== Central carbon metabolites after 6 h of LPS in wild-type mouse bone marrow-derived macrophages ==

Wild-type mouse bone marrow-derived macrophages were treated with lipopolysaccharide (LPS) for 6 h and compared with unstimulated cells. LPS acts through TLR4 to drive a glycolytic shift in macrophages. HILIC LC-MS quantified glycolytic, pentose phosphate and TCA-cycle intermediates and cofactors.

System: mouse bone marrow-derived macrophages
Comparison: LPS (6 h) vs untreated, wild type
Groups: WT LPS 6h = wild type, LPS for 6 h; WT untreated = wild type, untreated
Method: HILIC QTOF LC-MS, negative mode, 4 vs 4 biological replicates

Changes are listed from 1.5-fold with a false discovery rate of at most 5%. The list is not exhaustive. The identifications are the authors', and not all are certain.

Of 18 compounds compared, 6 were higher and none lower in “WT LPS 6h” than in “WT untreated”.

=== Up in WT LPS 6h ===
Phosphoenolpyruvic acid: 11×, q=6e-05; 2-Phosphoglyceric acid or 3-Phosphoglyceric acid: 5.7×, q=0.001; Sedoheptulose 7-phosphate: 2.2×, q=0.0003; Hexose phosphate: 2.2×, q=0.009; NADH: 2.2×, q=0.009; Acetyl-CoA: 1.7×, q=0.04.

Phosphoenolpyruvate shows the largest rise, about tenfold, ahead of 3-phosphoglycerate. Hexose phosphates rise only about twofold, so the build-up is concentrated in lower glycolysis.